Title: Acaa1a 3-ketoacyl-CoA thiolase A, peroxisomal, Mus musculus (entries 1 to 195 of 390)

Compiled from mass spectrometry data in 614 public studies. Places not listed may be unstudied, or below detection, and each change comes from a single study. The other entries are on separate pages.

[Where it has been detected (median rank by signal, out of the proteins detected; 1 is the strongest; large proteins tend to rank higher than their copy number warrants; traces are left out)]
pulmonary artery smooth muscle cells: rank 71 of 2200 (1 study)
RAW264.7 cells: rank 110 of 4900 (5 studies, 64 to 1800)
liver-recruited macrophages: rank 120 of 4600 (1 study)
gonadal adipose tissue: rank 150 of 6400 (1 study)
primary hepatocytes: rank 140 of 4900 (2 studies, 54 to 230)
lacrimal gland: rank 87 of 1500 (1 study)
cortical thymic epithelial cells: rank 160 of 2900 (1 study)
IMG microglial cells: rank 280 of 7700 (2 studies, 270 to 290)
subcutaneous white adipose tissue: rank 250 of 6100 (3 studies, 250 to 470)
gonadal white adipocytes: rank 290 of 7600 (1 study)
KP-1 cells: rank 240 of 3600 (1 study)
hippocampal neurons: rank 370 of 8000 (1 study)
C2C12 cells: rank 360 of 7200 (1 study)
intestinal epithelial cells: rank 360 of 7300 (1 study)
hepatocytes: rank 260 of 3600 (6 studies, 57 to 1200)
gastric epithelial cells: rank 290 of 4400 (1 study)
small intestine epithelium: rank 290 of 4200 (2 studies, 260 to 320)
proximal colon: rank 350 of 5900 (1 study)
liver: rank 310 of 4400 (96 studies, middle half 170 to 580)
immortalized bone marrow-derived macrophages: rank 330 of 4800 (4 studies, 240 to 1700)
astrocytes: rank 410 of 6800 (2 studies, 230 to 580)
KPK cells: rank 330 of 3700 (1 study)
colon epithelial cells: rank 440 of 5800 (4 studies, 250 to 750)
distal colon: rank 470 of 6000 (1 study)
MIN6 cells: rank 560 of 8300 (1 study)
pericytes: rank 450 of 5000 (1 study)
mIMCD3 cells: rank 480 of 5400 (1 study)
epididymal white adipose tissue: rank 450 of 4800 (5 studies, 360 to 1200)
fetal liver HSPCs: rank 400 of 3800 (1 study)
large intestine: rank 570 of 7300 (1 study)
colon epithelium (Mus musculus with Citrobacter rodentium): rank 530 of 6300 (1 study)
Y1 cells: rank 390 of 3400 (1 study)
alveolar type 2 cells: rank 420 of 3700 (1 study)
adipose tissue: rank 550 of 6500 (1 study)
3T3-L1 adipocytes: rank 330 of 2200 (1 study)
subcutaneous adipose tissue: rank 560 of 6200 (2 studies, 350 to 780)
stomach: rank 630 of 7700 (3 studies, 520 to 700)
spermatocytes: rank 600 of 7000 (1 study)
visceral adipose tissue: rank 580 of 6300 (2 studies, 410 to 740)
mixed forebrain culture: rank 420 of 3300 (1 study)
cecum: rank 490 of 4200 (1 study)
J774A.1 cells: rank 590 of 5900 (1 study)
kidney: rank 530 of 4800 (28 studies, middle half 280 to 830)
mast cells: rank 620 of 6600 (1 study)
cardiomyocytes: rank 480 of 3900 (2 studies, 410 to 560)
ileum: rank 460 of 3600 (2 studies, 320 to 610)
TtT/GF cells: rank 360 of 2000 (1 study)
kidney tubules: rank 640 of 6100 (2 studies, 520 to 760)
alveolar macrophages: rank 520 of 4000 (1 study)
immortalized macrophages: rank 590 of 4900 (1 study)
small intestine: rank 650 of 6000 (2 studies, 250 to 1100)
lung: rank 680 of 6300 (15 studies, middle half 420 to 920)
MutuDC cells: rank 620 of 5200 (1 study)
paw skin: rank 720 of 6900 (2 studies, 570 to 870)
mini-oocytes: rank 670 of 6000 (1 study)
ovary: rank 740 of 6900 (2 studies, 730 to 750)
bone marrow-derived macrophages: rank 710 of 6100 (9 studies, middle half 480 to 870)
jejunum: rank 620 of 4500 (4 studies, 500 to 2000)
tenocytes: rank 720 of 6200 (1 study)
microglia: rank 690 of 5600 (8 studies, middle half 650 to 840)
germinal vesicle oocytes: rank 570 of 3800 (2 studies, 530 to 610)
RAW264.7 cells (Mus musculus with Streptococcus suis): rank 500 of 2800 (1 study)
bone marrow monocytes: rank 610 of 4100 (1 study)
kidney abscess (Mus musculus with Staphylococcus aureus): rank 440 of 2100 (1 study)
pancreatic islets: rank 840 of 7200 (4 studies, 600 to 970)
cortical neurons: rank 740 of 5500 (5 studies, 430 to 1600)
fibroblasts: rank 800 of 6400 (2 studies, 700 to 910)
CGR8 cells: rank 780 of 6000 (1 study)
lineage-negative bone marrow cells: rank 640 of 4000 (1 study)
testis: rank 730 of 5200 (7 studies, 330 to 1300)
renal proximal tubule cells: rank 460 of 2000 (1 study)
tibialis anterior muscle: rank 510 of 2500 (2 studies, 220 to 800)
brown adipose tissue: rank 640 of 3800 (12 studies, middle half 570 to 890)
GT1-7 cells: rank 640 of 3700 (1 study)
BMA3.1A7 cells: rank 790 of 5500 (1 study)
peritoneal mast cells: rank 730 of 4700 (1 study)
pancreatic epithelial cells: rank 780 of 5400 (1 study)
right ventricle: rank 730 of 4600 (3 studies, 700 to 1200)
liver endothelial cells: rank 690 of 4100 (1 study)
embryo head: rank 930 of 7400 (1 study)
sciatic nerve: rank 870 of 6400 (5 studies, 440 to 1200)
sperm: rank 740 of 4600 (2 studies, 320 to 1200)
dorsal root ganglion: rank 900 of 6600 (2 studies, 810 to 1000)
spinal cord neural stem cells: rank 820 of 5400 (1 study)
thymus: rank 1000 of 7800 (3 studies, 900 to 1600)
BV-2 cells: rank 890 of 6100 (2 studies, 520 to 1300)
intestinal organoids: rank 830 of 5300 (2 studies, 600 to 1100)
embryonic fibroblasts: rank 910 of 6400 (17 studies, middle half 660 to 1200)
heart: rank 690 of 3600 (23 studies, middle half 490 to 780)
left ventricle: rank 790 of 4700 (4 studies, 680 to 1400)
cardiac endothelial cells: rank 550 of 2100 (1 study)
podocytes: rank 1000 of 7400 (1 study)
pancreatic cancer cells: rank 1000 of 7100 (1 study)
AML12 cells: rank 910 of 5800 (2 studies, 680 to 1100)
kidney cortex: rank 500 of 1700 (2 studies, 480 to 520)
spinal cord macrophages: rank 1100 of 8400 (1 study)
cortical neurons (Mus musculus with West Nile virus): rank 840 of 4800 (1 study)
spleen: rank 1000 of 7000 (10 studies, middle half 780 to 1400)
macrophages: rank 910 of 5500 (2 studies, 560 to 1300)
liver sinusoidal endothelial cells: rank 1000 of 6500 (1 study)
back skin: rank 740 of 3600 (1 study)
pluripotent stem cells: rank 1000 of 7000 (1 study)
reprogrammed hepatocytes: rank 780 of 3800 (1 study)
bone marrow inflammatory monocytes: rank 1000 of 6700 (1 study)
bone marrow neutrophils: rank 630 of 2500 (2 studies, 620 to 640)
brain endothelial cells: rank 700 of 3100 (4 studies, 470 to 2000)
dorsal root ganglion macrophages: rank 550 of 1900 (1 study)
muscle satellite cells: rank 670 of 2700 (1 study)
forepaw: rank 760 of 3500 (1 study)
B cells: rank 1100 of 6800 (2 studies, 1000 to 1100)
cytotoxic T cells: rank 1100 of 6800 (3 studies, 1000 to 1100)
abscess interface (Mus musculus with Staphylococcus aureus): rank 620 of 2200 (1 study)
neuroblastoma tumor: rank 1200 of 8200 (2 studies, 900 to 1500)
full-grown oocytes: rank 770 of 3200 (2 studies, 710 to 820)
Th2 cells: rank 1200 of 7100 (1 study)
sublingual gland: rank 850 of 3900 (1 study)
CLU177 cells: rank 890 of 4100 (1 study)
1-cell embryo: rank 620 of 2000 (2 studies, 610 to 630)
small cell lung cancer cells: rank 1100 of 5700 (1 study)
thoracic aorta: rank 1300 of 7900 (1 study)
gonadal white adipose tissue: rank 460 of 1000 (1 study)
activated B cells: rank 1200 of 7800 (2 studies, 1200 to 1300)
intestine: rank 1200 of 7600 (3 studies, 610 to 1500)
soleus muscle: rank 980 of 4600 (4 studies, 910 to 1300)
γδT17 cells: rank 1100 of 6100 (1 study)
intestinal crypts: rank 890 of 3800 (2 studies, 620 to 1200)
neural stem cells: rank 1000 of 5200 (2 studies, 300 to 1800)
T cells: rank 980 of 4500 (2 studies, 670 to 1300)
cerebellum: rank 1100 of 5700 (6 studies, 620 to 2500)
lung adenocarcinoma cells: rank 1100 of 5500 (1 study)
ML-1 cells: rank 1200 of 7000 (1 study)
2-cell embryo: rank 630 of 1800 (2 studies, 620 to 650)
kidney (Mus musculus with Mouse kidney parvovirus): rank 670 of 2100 (1 study)
late 2-cell embryo: rank 1100 of 5200 (2 studies, 1000 to 1100)
MII oocytes: rank 1100 of 5200 (3 studies, 790 to 1400)
olfactory bulb: rank 790 of 2800 (1 study)
pancreatic cancer organoids: rank 1100 of 5100 (1 study)
blood myeloid cells: rank 1200 of 6000 (1 study)
C2C12 myotubes: rank 1100 of 5400 (2 studies, 400 to 1800)
late 1-cell embryo: rank 1100 of 5200 (2 studies, 1000 to 1200)
spinal cord stem cell cultures: rank 1100 of 4900 (1 study)
submandibular gland: rank 940 of 3900 (1 study)
bone marrow: rank 1300 of 7600 (2 studies, 760 to 1900)
embryonic stem cells: rank 1100 of 4900 (15 studies, middle half 950 to 1500)
colon: rank 1000 of 4400 (8 studies, middle half 480 to 1100)
round spermatids: rank 1300 of 7000 (1 study)
CD8+ T cells: rank 1300 of 6700 (10 studies, middle half 1000 to 1700)
skeletal muscle fibers: rank 660 of 1800 (1 study)
peritoneal exudate cells: rank 1100 of 4700 (1 study)
monocytic MDSCs: rank 670 of 1900 (1 study)
forebrain excitatory neurons: rank 1100 of 4700 (1 study)
4-cell embryo: rank 640 of 1700 (4 studies, 590 to 1200)
muscle stem cells: rank 1200 of 5900 (2 studies, 1100 to 1300)
CD4+ T cells: rank 1400 of 7400 (3 studies, 850 to 1700)
retina: rank 1100 of 4400 (11 studies, middle half 840 to 1300)
metaphase II oocytes: rank 640 of 1600 (1 study)
N9 microglia: rank 1300 of 6300 (1 study)
oocytes and preimplantation embryos: rank 820 of 2600 (1 study)
cortical cultures: rank 540 of 1100 (1 study)
colonic mucus: rank 630 of 1500 (1 study)
8-cell embryo: rank 720 of 1900 (4 studies, 600 to 1400)
Renca cells: rank 510 of 920 (1 study)
cone photoreceptors: rank 560 of 1100 (1 study)
posterior presomitic mesoderm: rank 1400 of 7400 (1 study)
superior mesenteric artery: rank 830 of 2400 (1 study)
brainstem: rank 980 of 3300 (1 study)
blastocyst: rank 1100 of 4300 (4 studies, 620 to 2500)
forearm bone: rank 1400 of 6400 (1 study)
spermatogonia: rank 1300 of 5900 (2 studies, 730 to 1900)
brain: rank 1300 of 5800 (27 studies, middle half 950 to 1800)
T-cell blasts: rank 1100 of 4100 (1 study)
hypothalamus: rank 1400 of 6300 (5 studies, 1200 to 2400)
tendon: rank 840 of 2300 (1 study)
Paneth cells: rank 1200 of 4600 (1 study)
somites: rank 1500 of 7500 (1 study)
femur: rank 1400 of 6200 (1 study)
granulosa cells: rank 1000 of 3200 (1 study)
hepatoma cells: rank 1700 of 8600 (1 study)
Paneth cells (Mus musculus with Salmonella enterica): rank 1200 of 4600 (1 study)
lung endothelial cells: rank 550 of 900 (1 study)
anterior presomitic mesoderm: rank 1600 of 7500 (1 study)
prefrontal cortex: rank 1300 of 5100 (3 studies, 910 to 2800)
prostate: rank 1000 of 3100 (2 studies)
skin: rank 950 of 2700 (3 studies, 500 to 1100)
cardiac outflow tract: rank 1500 of 6200 (1 study)
cortical GFP-negative cells: rank 1200 of 3900 (2 studies, 970 to 1400)
aorta: rank 1100 of 3600 (5 studies, 430 to 2000)
pelvis: rank 1500 of 6100 (1 study)
naive CD8+ T cells: rank 1300 of 4700 (2 studies, 1200 to 1400)
naive CD4+ T cells: rank 920 of 2300 (2 studies, 670 to 1200)
ileum (Mus musculus with Schistosoma mansoni): rank 620 of 1100 (1 study)
leukemia stem cells: rank 1500 of 6100 (2 studies, 660 to 2300)
primary neurons: rank 1800 of 9200 (1 study)
oocytes: rank 1000 of 2800 (6 studies, 450 to 3300)
morula: rank 1000 of 2400 (4 studies, 750 to 1300)